== Isoheptadecanoic acid ==

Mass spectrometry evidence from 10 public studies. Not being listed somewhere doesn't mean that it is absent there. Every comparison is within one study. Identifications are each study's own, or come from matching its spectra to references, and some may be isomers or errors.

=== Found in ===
- cultured cells (Acinetobacter johnsonii) — 1 study
- cultured cells (Acinetobacter radioresistens) — 1 study
- blood serum (Bos indicus) — 1 study
- blood plasma (Homo sapiens) — 1 study
- blood serum (Homo sapiens) — 1 study
- blood plasma (Mirounga angustirostris) — 1 study
- bone marrow-derived macrophages (Mus musculus) — 1 study
- cecal contents (Mus musculus with Bacteroides thetaiotaomicron with Clostridium sporogenes with Escherichia coli) — 1 study
- cecal contents (Mus musculus with Bacteroides thetaiotaomicron with Clostridium sporogenes with Escherichia coli with Clostridioides difficile) — 1 study
- duodenum (Rattus norvegicus) — 1 study
- ileum (Rattus norvegicus) — 1 study
- feces (Sus scrofa) — 1 study
- feces (Sus scrofa with Escherichia coli) — 1 study
- feces (microbial community with Canis lupus familiaris) — 1 study

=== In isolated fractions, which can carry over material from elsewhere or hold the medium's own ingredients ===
- cultured cells, culture medium (Acinetobacter johnsonii) — 1 study
- cultured cells, culture medium (Acinetobacter radioresistens) — 1 study

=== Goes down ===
- blood plasma of fasting northern elephant seals | 30 min vs 0 min of insulin infusion, early fasting | 2.2x (n=5)
- blood plasma of fasting northern elephant seals | 60 min vs 0 min of insulin infusion, late fasting | 3.7x (n=4)
- blood plasma of fasting northern elephant seals | 120 min vs 0 min of insulin infusion, late fasting | 1.8x (n=5)